HexCer 42:2;O2

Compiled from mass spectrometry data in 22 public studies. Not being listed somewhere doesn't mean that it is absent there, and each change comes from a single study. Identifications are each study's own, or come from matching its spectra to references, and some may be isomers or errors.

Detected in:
  blood plasma (Homo sapiens)	2 studies
  feces (Mus musculus)	2 studies
  heart (Mus musculus)	2 studies
  skeletal muscle (Danio rerio)	1 study
  tongue (Homo sapiens)	1 study
  22Rv1 cells (Homo sapiens)	1 study
  A375 cells (Homo sapiens)	1 study
  frontal cortex (Homo sapiens)	1 study
  RCC4 cells (Homo sapiens)	1 study
  brown adipose tissue (Mus musculus)	1 study
  eye (Mus musculus)	1 study
  skeletal muscle (Mus musculus)	1 study
  white adipose tissue (Mus musculus)	1 study
  retina (Mus musculus)	1 study
  adipose tissue (Mus musculus)	1 study
  liver (Mus musculus)	1 study
  pancreatic tumor cancer cells (Mus musculus)	1 study
  cerebral cortex (Mus musculus)	1 study
  cultured cells (Mycoplasma mycoides)	1 study
  blood serum (Rattus norvegicus)	1 study
  blood plasma (Rattus norvegicus)	1 study
  hippocampus (Rattus norvegicus)	1 study
  gastrocnemius muscle (Rattus norvegicus)	1 study
  kidney (Rattus norvegicus)	1 study
  lung (Rattus norvegicus)	1 study
  brown adipose tissue (Rattus norvegicus)	1 study
  white adipose tissue (Rattus norvegicus)	1 study
  optic chiasm (Xenopus laevis)	1 study
  optic tectum (Xenopus laevis)	1 study

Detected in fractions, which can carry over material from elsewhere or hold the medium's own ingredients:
  frontal cortex, extracellular vesicles (Homo sapiens)	1 study
  heart, mitochondria (Mus musculus)	1 study
  skeletal muscle, mitochondria (Mus musculus)	1 study

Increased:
  CHCHD10 S55L mutant vs wild type, both on control diet — heart of 75-day-old mice — 2.2x (n=8)
  oral squamous cell carcinoma vs healthy contralateral tongue tissue — tongue epithelial tissue of oral cancer patients — 2.7x (n=10)

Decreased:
  high fat diet vs control diet, in CHCHD10 S55L heterozygous mice — heart of 75-day-old mice — 1.6x (n=8)